Cricetulus griseus I79_017035 Alpha-soluble NSF attachment protein [G3I0Z2]

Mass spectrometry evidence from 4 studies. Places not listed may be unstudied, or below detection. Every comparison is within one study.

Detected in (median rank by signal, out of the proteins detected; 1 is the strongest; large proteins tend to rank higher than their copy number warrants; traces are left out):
  CHO-K1GS cells	#640 of 4700 (1 study)
  CHO-K1 cells	#1300 of 4400 (3 studies, 820 to 2200)

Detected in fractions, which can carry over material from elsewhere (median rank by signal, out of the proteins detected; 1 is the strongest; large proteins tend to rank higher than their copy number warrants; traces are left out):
  CHO cells, subcellular fractions pooled	#1100 of 4600 (1 study)